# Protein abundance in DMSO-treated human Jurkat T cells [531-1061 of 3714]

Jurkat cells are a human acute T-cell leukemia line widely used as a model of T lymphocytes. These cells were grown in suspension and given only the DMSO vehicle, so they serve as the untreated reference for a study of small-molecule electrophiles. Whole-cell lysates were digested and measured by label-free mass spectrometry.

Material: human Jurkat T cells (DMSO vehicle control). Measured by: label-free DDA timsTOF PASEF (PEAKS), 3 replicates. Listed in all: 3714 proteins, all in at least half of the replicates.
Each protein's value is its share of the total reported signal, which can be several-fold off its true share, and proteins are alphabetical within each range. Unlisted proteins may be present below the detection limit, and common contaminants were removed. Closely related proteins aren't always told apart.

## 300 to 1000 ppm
ACO2 [Q99798]; ACTN1 [P12814]; ADSL [P30566]; ARCN1 [P48444]; ARPC1B [O15143]; ATP5PD [O75947]; ATP6V1A [P38606]; CBX3 [Q13185]; CDC42 [P60953]; CMPK1 [P30085]; COPE [O14579]; COPG1 [Q9Y678]; COPS2 [P61201]; CSDE1 [O75534]; CYCS [P99999].
DHX15 [O43143]; DNM1L [O00429]; DYNLL1 [P63167]; EIF3M [Q7L2H7]; EIF4H [Q15056]; EMG1 [Q92979]; ETFA [P13804]; EVL [Q9UI08]; FAM98B [Q52LJ0]; GCN1 [Q92616]; GLS [O94925]; GLUD1 [P00367]; HCFC1 [P51610]; HSD17B4 [P51659]; IDI1 [Q13907].
IGF2BP1 [Q9NZI8]; IMMT [Q16891]; IPO5 [O00410]; KIF11 [P52732]; KTN1 [Q86UP2]; LARP1 [Q6PKG0]; LMNB2 [Q03252]; LSM4 [Q9Y4Z0]; MAP4 [P27816]; ME2 [P23368]; MTREX [P42285]; NAA50 [Q9GZZ1]; NAMPT [P43490]; NAP1L1 [P55209]; NUP214 [P35658].
OXSR1 [O95747]; PABPC4 [Q13310]; PAFAH1B1 [P43034]; PDAP1 [Q13442]; PDIA6 [Q15084]; PDLIM1 [O00151]; PGLS [O95336]; PHB2 [Q99623]; PPA2 [Q9H2U2]; PRKCA [P17252]; PRKCSH [P14314]; PRPF6 [O94906]; PSIP1 [O75475]; PSMC1 [P62191]; PSMC5 [P62195].
PSMC6 [P62333]; PSMD6 [Q15008]; RAP1GDS1 [P52306]; RBMX [P38159]; RBPJ [Q06330]; RNASEH2A [O75792]; RPA1 [P27694]; RRM2 [P31350]; RUVBL2 [Q9Y230]; SAR1A [Q9NR31]; SARS1 [P49591]; SCP2 [P22307]; SGTA [O43765]; SNRPC [P09234]; SON [P18583].
SORD [Q00796]; SRRT [Q9BXP5]; SRSF3 [P84103]; TARDBP [Q13148]; TARS1 [P26639]; TCEA1 [P23193]; THRAP3 [Q9Y2W1]; TPD52 [P55327]; TPT1 [P13693]; TUBB6 [Q9BUF5]; U2AF1 [Q01081]; UBA2 [Q9UBT2]; UBE2V1 [Q13404]; WARS1 [P23381]; WDR82 [Q6UXN9].
ZFR [Q96KR1].

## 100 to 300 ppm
ABCF2 [Q9UG63]; ACAT1 [P24752]; ACOT13 [Q9NPJ3]; ACTL6A [O96019]; ACTR2 [P61160]; ADRM1 [Q16186]; AIFM1 [O95831]; AIMP1 [Q12904]; AK2 [P54819]; AKR1A1 [P14550]; ALDH18A1 [P54886]; ALDOC [P09972]; ALKBH5 [Q6P6C2]; ANP32E [Q9BTT0]; ANXA11 [P50995].
ANXA2 [P07355]; ANXA5 [P08758]; APRT [P07741]; ARGLU1 [Q9NWB6]; ARHGEF2 [Q92974]; ARL3 [P36405]; ARPC2 [O15144]; ARPC4 [P59998]; ATAD3A [Q9NVI7]; ATP1A1 [P05023]; ATP2A2 [P16615]; ATP5F1C [P36542]; ATP5ME [P56385]; ATP5MG [O75964]; ATP5PB [P24539].
ATP5PF [P18859]; ATP6V1B2 [P21281]; ATP6V1E1 [P36543]; ATP6V1G1 [O75348]; ATXN2L [Q8WWM7]; B2M [P61769]; BAG2 [O95816]; BAZ1B [Q9UIG0]; BCAP31 [P51572]; BDH2 [Q9BUT1]; BLVRA [P53004]; BZW1 [Q7L1Q6]; BZW2 [Q9Y6E2]; C12orf57 [Q99622]; CALM1 [P0DP23].
CALU [O43852]; CANX [P27824]; CASP2 [P42575]; CBX5 [P45973]; CCAR2 [Q8N163]; CDC123 [O75794]; CDC5L [Q99459]; CDC73 [Q6P1J9]; CDK1 [P06493]; CDK5 [Q00535]; CDV3 [Q9UKY7]; CHCHD3 [Q9NX63]; CHD4 [Q14839]; CHERP [Q8IWX8]; CIRBP [Q14011].
CLIC4 [Q9Y696]; CLTA [P09496]; CLTB [P09497]; CNN2 [Q99439]; CNP [P09543]; COPA [P53621]; COPB1 [P53618]; COPB2 [P35606]; COPS5 [Q92905]; COPZ1 [P61923]; COX17 [Q14061]; COX5A [P20674]; COX5B [P10606]; CPSF6 [Q16630]; CRIP1 [P50238].
CRYZ [Q08257]; CSK [P41240]; CSNK2B [P67870]; CSRP1 [P21291]; CTNNBL1 [Q8WYA6]; CYRIB [Q9NUQ9]; DAZAP1 [Q96EP5]; DBNL [Q9UJU6]; DCTN1 [Q14203]; DDT [P30046]; DDX18 [Q9NVP1]; DDX19A [Q9NUU7]; DDX23 [Q9BUQ8]; DDX24 [Q9GZR7]; DDX39A [O00148].
DDX3X [O00571]; DDX42 [Q86XP3]; DENR [O43583]; DFFA [O00273]; DHPS [P49366]; DKC1 [O60832]; DLAT [P10515]; DNAJA2 [O60884]; DNAJC7 [Q99615]; DNAJC8 [O75937]; DNM2 [P50570]; DOCK2 [Q92608]; DRG1 [Q9Y295]; DTYMK [P23919]; DUT [P33316].
DYNC1LI1 [Q9Y6G9]; DYNLRB1 [Q9NP97]; EFHD2 [Q96C19]; EHD1 [Q9H4M9]; EIF1 [P41567]; EIF2A [Q9BY44]; EIF2S1 [P05198]; EIF3D [O15371]; EIF3E [P60228]; EIF3G [O75821]; EIF3K [Q9UBQ5]; EIF3L [Q9Y262]; EIF4B [P23588]; EIF4E [P06730]; EIF6 [P56537].
ELOC [Q15369]; ENOPH1 [Q9UHY7]; ENY2 [Q9NPA8]; EPB41 [P11171]; EPS15L1 [Q9UBC2]; ERAP1 [Q9NZ08]; ERP29 [P30040]; ERP44 [Q9BS26]; ETFB [P38117]; EWSR1 [Q01844]; FDPS [P14324]; FMNL1 [O95466]; FTSJ3 [Q8IY81]; FYB1 [O15117]; G6PD [P11413].
GABARAPL2 [P60520]; GANAB [Q14697]; GAR1 [Q9NY12]; GATD3 [P0DPI2]; GDI1 [P31150]; GGH [Q92820]; GINS2 [Q9Y248]; GLRX [P35754]; GLYR1 [Q49A26]; GMFB [P60983]; GNG2 [P59768]; GNG5 [P63218]; GOT1 [P17174]; GRB2 [P62993]; GSPT1 [P15170].
GSR [P00390]; GSTM1 [P09488]; GTF2F1 [P35269]; GTPBP4 [Q9BZE4]; H1-10 [Q92522]; H3-4 [Q16695]; HAGH [Q16775]; HARS1 [P12081]; HAT1 [O14929]; HCLS1 [P14317]; HDGF [P51858]; HDHD2 [Q9H0R4]; HDLBP [Q00341]; HK1 [P19367]; HMGCS1 [Q01581].
HNRNPH2 [P55795]; HNRNPUL1 [Q9BUJ2]; HNRNPUL2 [Q1KMD3]; HPF1 [Q9NWY4]; HSD17B10 [Q99714]; HSDL2 [Q6YN16]; HTATSF1 [O43719]; IARS1 [P41252]; IARS2 [Q9NSE4]; IDH1 [O75874]; IDH3B [O43837]; IGF2R [P11717]; ITGA4 [P13612]; ITPA [Q9BY32]; IVD [P26440].
JPT1 [Q9UK76]; KCNAB2 [Q13303]; KIF15 [Q9NS87]; KLC1 [Q07866]; KPNA3 [O00505]; KYAT3 [Q6YP21]; LANCL1 [O43813]; LASP1 [Q14847]; LBR [Q14739]; LCK [P06239]; LETM1 [O95202]; LONP1 [P36776]; LRRC47 [Q8N1G4]; LRRFIP1 [Q32MZ4]; LSM7 [Q9UK45].
LTA4H [P09960]; LUC7L [Q9NQ29]; LYAR [Q9NX58]; MANF [P55145]; MAP1A [P78559]; MAPRE2 [Q15555]; MARS1 [P56192]; MAT2B [Q9NZL9]; MBNL1 [Q9NR56]; METAP1 [P53582]; MIX23 [Q4VC31]; MOV10 [Q9HCE1]; MPHOSPH10 [O00566]; MRPS31 [Q92665]; MSI2 [Q96DH6].
MTA2 [O94776]; MTDH [Q86UE4]; MTHFD1L [Q6UB35]; MTHFD2 [P13995]; MYO18A [Q92614]; MYO1G [B0I1T2]; NAA15 [Q9BXJ9]; NANS [Q9NR45]; NAP1L4 [Q99733]; NAPA [P54920]; NAT10 [Q9H0A0]; NAXE [Q8NCW5]; NCAPH [Q15003]; NCBP1 [Q09161]; NDUFA5 [Q16718].
NDUFB10 [O96000]; NEDD8 [Q15843]; NFS1 [Q9Y697]; NHERF1 [O14745]; NOP2 [P46087]; NOP56 [O00567]; NPEPPS [P55786]; NPM3 [O75607]; NSF [P46459]; NSFL1C [Q9UNZ2]; NT5DC1 [Q5TFE4]; NTMT1 [Q9BV86]; NUCB2 [P80303]; NUDT1 [P36639]; NUP153 [P49790].
NUTF2 [P61970]; OSTF1 [Q92882]; PBK [Q96KB5]; PCBP2 [Q15366]; PDCL3 [Q9H2J4]; PDHB [P11177]; PDS5A [Q29RF7]; PES1 [O00541]; PFDN4 [Q9NQP4]; PGM1 [P36871]; PHB1 [P35232]; PHF5A [Q7RTV0]; PHF6 [Q8IWS0]; PITPNB [P48739]; PITRM1 [Q5JRX3].
PLIN3 [O60664]; PLPBP [O94903]; PNPT1 [Q8TCS8]; POLA2 [Q14181]; POLD1 [P28340]; POLDIP3 [Q9BY77]; POLE3 [Q9NRF9]; POLR2A [P24928]; POMP [Q9Y244]; PPIH [O43447]; PPM1G [O15355]; PPP1CB [P62140]; PPP1CC [P36873]; PPP1R7 [Q15435]; PPP2R1B [P30154].
PPP2R2A [P63151]; PPP5C [P53041]; PPP6C [O00743]; PPT1 [P50897]; PRDX6 [P30041]; PREP [P48147]; PRKAR1A [P10644]; PRMT1 [Q99873]; PRP4K [Q13523]; PRPF40A [O75400]; PSMB3 [P49720]; PSMB8 [P28062]; PSMD10 [O75832]; PSMD13 [Q9UNM6]; PSMD2 [Q13200].
PSMD3 [O43242]; PSMD8 [P48556]; PSMD9 [O00233]; PSMG1 [O95456]; PSPC1 [Q8WXF1]; PTPA [Q15257]; PTRH2 [Q9Y3E5]; QARS1 [P47897]; RAB14 [P61106]; RAB1B [Q9H0U4]; RAB21 [Q9UL25]; RAB8A [P61006]; RAD21 [O60216]; RAD23A [P54725]; RAD23B [P54727].
RAD50 [Q92878]; RANBP2 [P49792]; RB1 [P06400]; RBBP7 [Q16576]; RBM12 [Q9NTZ6]; RBM17 [Q96I25]; RBM25 [P49756]; RBM26 [Q5T8P6]; RBM39 [Q14498]; RBM8A [Q9Y5S9]; RBX1 [P62877]; RCC1 [P18754]; RCSD1 [Q6JBY9]; RFC2 [P35250]; RFC3 [P40938].
RFC5 [P40937]; RHOA [P61586]; RNF20 [Q5VTR2]; RNH1 [P13489]; RNPS1 [Q15287]; RPA3 [P35244]; RPL7L1 [Q6DKI1]; RPN2 [P04844]; RPRD1B [Q9NQG5]; RPS10 [P46783]; RPS26 [P62854]; RPS27 [P42677]; RPS29 [P62273]; RRM1 [P23921]; RRP1B [Q14684].
SAE1 [Q9UBE0]; SART1 [O43290]; SDHA [P31040]; SEPTIN1 [Q8WYJ6]; SF3A2 [Q15428]; SF3B4 [Q15427]; SH2D1A [O60880]; SH3BGRL [O75368]; SLC25A3 [Q00325]; SLC25A6 [P12236]; SLTM [Q9NWH9]; SMAP [O00193]; SMARCA4 [P51532]; SMARCA5 [O60264]; SMARCAD1 [Q9H4L7].
SMARCE1 [Q969G3]; SMC1A [Q14683]; SNAP23 [O00161]; SNRNP40 [Q96DI7]; SNRPD1 [P62314]; SNX1 [Q13596]; SNX5 [Q9Y5X3]; SOD1 [P00441]; SRM [P19623]; SRP19 [P09132]; SRP54 [P61011]; SRP68 [Q9UHB9]; SRRM1 [Q8IYB3]; SRSF5 [Q13243]; SRSF7 [Q16629].
STAG2 [Q8N3U4]; STOML2 [Q9UJZ1]; SUCLG1 [P53597]; SUMO1 [P63165]; SUMO2 [P61956]; TBC1D15 [Q8TC07]; TBL1XR1 [Q9BZK7]; TCOF1 [Q13428]; TECR [Q9NZ01]; THOC1 [Q96FV9]; THOC2 [Q8NI27]; THOC3 [Q96J01]; THOC7 [Q6I9Y2]; THOP1 [P52888]; THYN1 [Q9P016].
TIMM44 [O43615]; TMPO [P42166]; TMX1 [Q9H3N1]; TNPO1 [Q92973]; TOP2B [Q02880]; TPD52L2 [O43399]; TPX2 [Q9ULW0]; TRAP1 [Q12931]; TRMT10C [Q7L0Y3]; TTC1 [Q99614]; TTLL12 [Q14166]; TUBA1C [Q9BQE3]; TUBB4A [P04350]; TUBB4B [P68371]; TUBG1 [P23258].
TWF2 [Q6IBS0]; TXLNA [P40222]; TXLNG [Q9NUQ3]; TXNDC12 [O95881]; TXNDC17 [Q9BRA2]; TXNL1 [O43396]; TYMS [P04818]; U2SURP [O15042]; UAP1 [Q16222]; UBA6 [A0AVT1]; UBE2N [P61088]; UBE2V2 [Q15819]; UBL5 [Q9BZL1]; UBR4 [Q5T4S7]; UBTF [P17480].
UBXN1 [Q04323]; UBXN7 [O94888]; UCHL3 [P15374]; UCHL5 [Q9Y5K5]; UCK2 [Q9BZX2]; UFD1 [Q92890]; UGGT1 [Q9NYU2]; UGP2 [Q16851]; UHRF1 [Q96T88]; UQCRC2 [P22695]; USP11 [P51784]; USP39 [Q53GS9]; USP5 [P45974]; USP7 [Q93009]; VAPA [Q9P0L0].
VARS1 [P26640]; VDAC3 [Q9Y277]; VPS25 [Q9BRG1]; VPS29 [Q9UBQ0]; VPS4B [O75351]; WDR3 [Q9UNX4]; WDR55 [Q9H6Y2]; XPNPEP1 [Q9NQW7]; XPO1 [O14980]; XPO7 [Q9UIA9]; XRN2 [Q9H0D6]; YTHDF2 [Q9Y5A9]; YY1 [P25490]; ZAP70 [P43403]; ZC3H11A [O75152].
ZC3H15 [Q8WU90]; ZC3HAV1 [Q7Z2W4]; ZNF207 [O43670]; ZPR1 [O75312]; ZRANB2 [O95218].